## LDBPK_290280 – Uncharacterized protein, Leishmania donovani [E9BKH4]

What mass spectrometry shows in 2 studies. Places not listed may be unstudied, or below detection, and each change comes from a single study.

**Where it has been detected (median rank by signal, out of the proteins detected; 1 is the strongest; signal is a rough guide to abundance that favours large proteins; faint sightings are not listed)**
- cultured cells [no. 1400 of 5800 (2 studies, 800 to 2000)]
- axenic amastigotes [no. 970 of 2500 (1 study)]

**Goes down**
- 48 h putrescine starvation vs putrescine-supplemented 0 h [Leishmania donovani ornithine decarboxylase deletion (del-odc) promastigotes]: 1.4-fold (n=3)